**Chlorocebus sabaeus NOP9 nucleolar protein (NOP9)**

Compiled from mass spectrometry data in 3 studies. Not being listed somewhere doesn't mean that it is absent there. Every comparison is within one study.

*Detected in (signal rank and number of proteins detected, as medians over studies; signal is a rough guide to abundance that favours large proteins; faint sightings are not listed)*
  Vero E6 cells (Chlorocebus sabaeus with Severe acute respiratory syndrome coronavirus 2) — no. 2600 of 5200 (2 studies, 1500 to 3700)
  Vero E6 cells — no. 2600 of 5100 (2 studies, 1700 to 3600)
  COS-7 cells — no. 3600 of 7900 (1 study)